## CAR DC7:0

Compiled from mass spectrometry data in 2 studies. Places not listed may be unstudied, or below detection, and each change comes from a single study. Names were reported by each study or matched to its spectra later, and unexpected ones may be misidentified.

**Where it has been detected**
- blood serum (Mus musculus)  1 study
- liver (Rattus norvegicus)  1 study

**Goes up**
- liver of male obese-prone CD Sprague Dawley rats fed a high-fat/high-sucrose diet | GalNAc-siChREBP vs GalNAc-siCtrl | 1.6x (n=4)